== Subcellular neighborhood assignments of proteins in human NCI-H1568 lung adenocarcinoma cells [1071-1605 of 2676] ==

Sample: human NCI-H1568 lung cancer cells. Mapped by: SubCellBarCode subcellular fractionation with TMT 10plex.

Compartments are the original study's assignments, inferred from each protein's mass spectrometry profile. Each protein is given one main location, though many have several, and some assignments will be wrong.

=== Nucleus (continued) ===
- EIF4A3
- ELAC2
- ELAVL1
- ELF1
- ELF2
- ELK1
- ELK4
- ELL
- ELL2
- ELOA
- ELOF1
- EME1
- EMG1
- EMSY
- ENDOG | annotated in UniProt as mitochondrion
- ENDOU | annotated in UniProt as secreted
- ENGASE | annotated in UniProt as cytoplasm and cytosol
- ENTPD5 | annotated in UniProt as endoplasmic reticulum and secreted
- EOGT | annotated in UniProt as endoplasmic reticulum
- EP300
- EP400
- EPAS1
- EPC1
- EPC2
- ERCC1
- ERCC2
- ERCC3
- ERCC5
- ERCC8
- ERICH1
- ERO1A | annotated in UniProt as endoplasmic reticulum and Golgi
- ERO1B | annotated in UniProt as endoplasmic reticulum
- ERP29 | annotated in UniProt as endoplasmic reticulum and melanosome
- ERP44 | annotated in UniProt as endoplasmic reticulum
- ESF1
- ESS2
- ETAA1
- ETFB | annotated in UniProt as mitochondrion
- ETHE1
- ETV3
- EVC2
- EXOSC1
- EXOSC10
- EXOSC3
- EXOSC4
- EXOSC5
- EXOSC6
- EXOSC8
- EXOSC9
- EZH1
- EZH2
- FAHD1 | annotated in UniProt as mitochondrion and cytoplasm
- FAM111A
- FAM111B
- FAM120A | annotated in UniProt as cytoplasm and cell membrane
- FAM120C
- FAM136A
- FAM169A
- FAM185A
- FAM199X
- FAM222B
- FAM50A
- FAM50B
- FAM76A
- FAM76B
- FAM98B
- FARS2 | annotated in UniProt as mitochondrion
- FBL
- FBN2 | annotated in UniProt as secreted and extracellular space
- FBRS
- FBRSL1
- FBXL14 | annotated in UniProt as cytoplasm
- FBXL17
- FBXL19
- FBXL3
- FBXO11
- FBXO33
- FBXO38
- FBXO46
- FBXW4
- FBXW7
- FCF1
- FDX1 | annotated in UniProt as mitochondrion
- FDXR | annotated in UniProt as mitochondrion
- FECH | annotated in UniProt as mitochondrion
- FEN1
- FGFR1OP2 | annotated in UniProt as cytoplasm
- FHL2
- FIP1L1
- FIZ1
- FKBP10 | annotated in UniProt as endoplasmic reticulum
- FKBP2 | annotated in UniProt as endoplasmic reticulum
- FKBP5
- FKBP7 | annotated in UniProt as endoplasmic reticulum
- FKBP9 | annotated in UniProt as endoplasmic reticulum
- FLYWCH2
- FMC1 | annotated in UniProt as mitochondrion
- FNBP4
- FOS
- FOSB
- FOSL1
- FOXC2
- FOXD3
- FOXJ2
- FOXJ3
- FOXK1
- FOXK2
- FOXO3
- FOXP2
- FOXP4
- FRA10AC1
- FRG1
- FSAF1
- FSTL1 | annotated in UniProt as secreted
- FSTL3
- FTO
- FTSJ3
- FUBP1
- FUBP3
- FUCA1 | annotated in UniProt as lysosome
- FUCA2 | annotated in UniProt as secreted
- FUT11 | annotated in UniProt as endoplasmic reticulum
- G3BP1
- G3BP2 | annotated in UniProt as cytoplasm and stress granule
- GAA | annotated in UniProt as lysosome
- GABPA
- GABPB1
- GABPB2
- GALNS | annotated in UniProt as lysosome
- GANAB | annotated in UniProt as endoplasmic reticulum and Golgi
- GANC
- GATA6
- GATAD1
- GATAD2B
- GATB | annotated in UniProt as mitochondrion
- GATM | annotated in UniProt as mitochondrion and cytoplasm
- GCAT
- GCDH | annotated in UniProt as mitochondrion
- GFM1 | annotated in UniProt as mitochondrion
- GGH | annotated in UniProt as secreted and extracellular space
- GIGYF2
- GINS1
- GINS2
- GINS3
- GINS4
- GKAP1 | annotated in UniProt as Golgi
- GLA | annotated in UniProt as lysosome
- GLDC | annotated in UniProt as mitochondrion
- GLOD4 | annotated in UniProt as mitochondrion
- GLRX5 | annotated in UniProt as mitochondrion
- GLS | annotated in UniProt as mitochondrion and cytoplasm
- GLUD1 | annotated in UniProt as mitochondrion and endoplasmic reticulum
- GMEB1
- GMEB2
- GMPS | annotated in UniProt as cytoplasm and cytosol
- GNG7 | annotated in UniProt as cell membrane
- GNPTG | annotated in UniProt as secreted and Golgi
- GNS | annotated in UniProt as lysosome
- GOLGA1 | annotated in UniProt as Golgi and cytoplasmic vesicle
- GOLGA4 | annotated in UniProt as cytoplasm and Golgi
- GON4L
- GORAB | annotated in UniProt as cytoplasm and Golgi
- GOT2 | annotated in UniProt as mitochondrion and cell membrane
- GPALPP1
- GPATCH1
- GPATCH8
- GPBP1
- GPKOW
- GPS2
- GRHL1
- GRHL2
- GRN | annotated in UniProt as secreted and lysosome
- GRPEL1 | annotated in UniProt as mitochondrion
- GSE1
- GTF2B
- GTF2E1
- GTF2E2
- GTF2F1
- GTF2F2
- GTF2H1
- GTF2H2
- GTF2H3
- GTF2H4
- GTF2I
- GTF3C1
- GTF3C2
- GTF3C3
- GTF3C4
- GTF3C5
- GTF3C6
- GTPBP3 | annotated in UniProt as mitochondrion and cytoplasm
- GTPBP4
- GTSE1 | annotated in UniProt as cytoplasm and cytoskeleton
- GUSB | annotated in UniProt as lysosome
- GZF1
- H6PD | annotated in UniProt as endoplasmic reticulum
- HABP4
- HACL1 | annotated in UniProt as peroxisome
- HADH | annotated in UniProt as mitochondrion
- HARS2 | annotated in UniProt as mitochondrion
- HAT1
- HBP1
- HCFC1
- HDAC1
- HDAC2
- HDAC3
- HDGF
- HDGFL2
- HDGFL3
- HDHD5
- HEATR1
- HEATR3
- HECA
- HEXA | annotated in UniProt as lysosome
- HEXB | annotated in UniProt as lysosome and cytoplasmic vesicle
- HEXIM1
- HEXIM2
- HIBADH | annotated in UniProt as mitochondrion
- HIBCH | annotated in UniProt as mitochondrion
- HIC2
- HINFP
- HINT2 | annotated in UniProt as mitochondrion
- HIRIP3
- HIST1H1T
- HIVEP1
- HJURP
- HK1 | annotated in UniProt as mitochondrion and cytoplasm
- HLTF
- HMBOX1
- HMCES
- HMG20A
- HMG20B
- HMGA1
- HMGB1
- HMGB2
- HMGB3
- HMGCL | annotated in UniProt as mitochondrion and peroxisome
- HMGN5
- HMGXB4
- HNRNPA2B1
- HNRNPA3
- HNRNPAB
- HNRNPC
- HNRNPDL
- HNRNPH2
- HNRNPH3
- HNRNPK
- HNRNPLL
- HNRNPM
- HNRNPUL1
- HOMEZ
- HOXA10
- HOXB7
- HOXD4
- HPDL | annotated in UniProt as mitochondrion
- HPF1
- HSCB | annotated in UniProt as cytoplasm and mitochondrion
- HSD17B10 | annotated in UniProt as mitochondrion
- HSD17B8 | annotated in UniProt as mitochondrion
- HSDL2 | annotated in UniProt as peroxisome and mitochondrion
- HSF1
- HSF2
- HSP90B1 | annotated in UniProt as endoplasmic reticulum and sarcoplasmic reticulum lumen
- HSPA13 | annotated in UniProt as microsome and endoplasmic reticulum
- HSPA5 | annotated in UniProt as endoplasmic reticulum and melanosome
- HSPA9
- HSPD1 | annotated in UniProt as mitochondrion
- HTATSF1
- HTD2 | annotated in UniProt as mitochondrion
- HUS1
- HYLS1 | annotated in UniProt as cytoplasm and cell projection
- HYOU1 | annotated in UniProt as endoplasmic reticulum
- IARS2 | annotated in UniProt as mitochondrion
- IBA57 | annotated in UniProt as mitochondrion
- ICE2
- IDH2 | annotated in UniProt as mitochondrion
- IDH3A | annotated in UniProt as mitochondrion
- IDH3B | annotated in UniProt as mitochondrion
- IDH3G | annotated in UniProt as mitochondrion
- IDUA | annotated in UniProt as lysosome
- IFI16
- IGF2BP1
- IGF2BP2
- IGF2BP3
- IGFBP2 | annotated in UniProt as secreted
- IGFBP3
- IK
- IKZF2
- IKZF4
- IKZF5
- ILF3
- ILKAP | annotated in UniProt as cytoplasm
- IMP3
- IMP4
- ING3
- INO80
- INO80C
- INO80D
- INO80E
- INTS1
- INTS10
- INTS12
- INTS13
- INTS14
- INTS2
- INTS3
- INTS4
- INTS5
- INTS6
- INTS7
- IRF1
- IRF2
- IRF2BP1
- IRF2BP2
- IRF2BPL
- IRF9
- IRX2
- IRX5
- ISCA1 | annotated in UniProt as mitochondrion
- ISG20L2
- ISOC2
- IVD | annotated in UniProt as mitochondrion
- IWS1
- IZUMO1 | annotated in UniProt as cell membrane and cytoplasmic vesicle
- JADE1
- JADE3
- JAKMIP1 | annotated in UniProt as cytoplasm and cytoskeleton
- JARID2
- JCAD | annotated in UniProt as cell junction and adherens junction
- JDP2
- JMJD1C
- JMJD8 | annotated in UniProt as endoplasmic reticulum and cytoplasm
- JUNB
- JUND
- KANSL1
- KANSL2
- KANSL3
- KAT2B
- KAT5
- KAT6A
- KAT6B
- KAT7
- KAT8
- KCTD1
- KDELC1
- KDM1A
- KDM1B
- KDM2A
- KDM3A
- KDM3B
- KDM4A
- KDM4B
- KDM4C
- KDM4D
- KDM5B
- KDM6A
- KDM6B
- KDM7A
- KHDC4
- KHDRBS1
- KHDRBS3
- KHSRP
- KIAA1671
- KIF18A
- KIF22
- KIF4A
- KIFC1
- KIN
- KLF10
- KLF16
- KLF3
- KLF4
- KLF5
- KLF6
- KLF9
- KLHL29
- KLHL7
- KMT2A
- KMT2C
- KMT2D
- KMT2E
- KMT5A
- KNL1
- KRI1
- KRR1
- LAD1 | annotated in UniProt as secreted and extracellular space
- LAGE3
- LAMB1 | annotated in UniProt as secreted and extracellular space
- LAMB2 | annotated in UniProt as secreted and extracellular space
- LARP7
- LARS2 | annotated in UniProt as mitochondrion
- LAS1L
- LBR
- LCA5 | annotated in UniProt as cytoplasm and cytoskeleton
- LCN2 | annotated in UniProt as secreted and cytoplasmic granule lumen
- LCOR
- LCT | annotated in UniProt as apical cell membrane
- LDB1
- LDB3 | annotated in UniProt as cytoplasm and perinuclear region
- LDHD | annotated in UniProt as mitochondrion
- LEMD3
- LENG1
- LENG8
- LENG9
- LEO1
- LGMN | annotated in UniProt as lysosome
- LHX2
- LIAS | annotated in UniProt as mitochondrion
- LIG1
- LIG3
- LIG4
- LIN37
- LIN52
- LIN54
- LIN9
- LIPA | annotated in UniProt as lysosome
- LIPT2 | annotated in UniProt as mitochondrion
- LMNA
- LMO7
- LONP1 | annotated in UniProt as mitochondrion
- LOXL2
- LRIF1
- LRPAP1 | annotated in UniProt as rough endoplasmic reticulum lumen and endoplasmic reticulum
- LRPPRC
- LRR1
- LRRC41
- LRRIQ1
- LRRN1 | annotated in UniProt as membrane
- LRWD1
- LSM11
- LTBP2 | annotated in UniProt as secreted and extracellular space
- LTBP3 | annotated in UniProt as secreted and extracellular space
- LUC7L
- LUC7L2
- LUC7L3
- LUZP1
- LYRM1
- LYRM2 | annotated in UniProt as mitochondrion
- LYRM4
- LYRM7 | annotated in UniProt as mitochondrion
- MAD1L1
- MAFF
- MAGEA10
- MAGEC2
- MALSU1 | annotated in UniProt as mitochondrion
- MAML1
- MAML2
- MAN2B1 | annotated in UniProt as lysosome
- MAN2B2 | annotated in UniProt as secreted
- MANBA | annotated in UniProt as lysosome
- MANF | annotated in UniProt as secreted and endoplasmic reticulum
- MAP7D3 | annotated in UniProt as cytoplasm and cytoskeleton
- MARS2 | annotated in UniProt as mitochondrion
- MAST3 | annotated in UniProt as cytoplasm
- MASTL
- MATR3
- MAX
- MBD1
- MBD2
- MBD3
- MBD4
- MBNL1
- MCAT | annotated in UniProt as mitochondrion
- MCC
- MCCC1 | annotated in UniProt as mitochondrion
- MCCC2 | annotated in UniProt as mitochondrion
- MCEE | annotated in UniProt as mitochondrion
- MCFD2 | annotated in UniProt as endoplasmic reticulum and Golgi
- MCM2
- MCM3
- MCM4
- MCM5
- MCM6
- MCM7
- MCPH1 | annotated in UniProt as cytoplasm and cytoskeleton
- MCRS1
- MDC1
- MDH2 | annotated in UniProt as mitochondrion
- MDM2
- ME2 | annotated in UniProt as mitochondrion
- MEAF6
- MECP2
- MECR
- MED1
- MED10
- MED13L
- MED14
- MED15
- MED16
- MED17
- MED21
- MED22
- MED24
- MED31
- MED4
- MED6
- MED7
- MEF2A
- MEF2D
- MEPCE
- MESD | annotated in UniProt as endoplasmic reticulum
- METTL1
- METTL14
- METTL15 | annotated in UniProt as mitochondrion
- METTL18
- METTL3
- METTL4
- METTL8 | annotated in UniProt as mitochondrion
- MFAP1
- MGA
- MGME1 | annotated in UniProt as mitochondrion
- MIER1
- MIER3
- MINPP1 | annotated in UniProt as endoplasmic reticulum and secreted
- MIPEP | annotated in UniProt as mitochondrion
- MIS12
- MISP | annotated in UniProt as cell junction and focal adhesion
- MKI67
- MKRN1
- MLLT1
- MLLT10
- MLLT3
- MLPH | annotated in UniProt as cytoplasm
- MLYCD | annotated in UniProt as cytoplasm and mitochondrion
- MMAA | annotated in UniProt as mitochondrion and cytoplasm
- MMS22L
- MNAT1
- MND1
- MNT
- MORC2
- MORC3
- MORF4L1
- MPG
- MPHOSPH10
- MPHOSPH6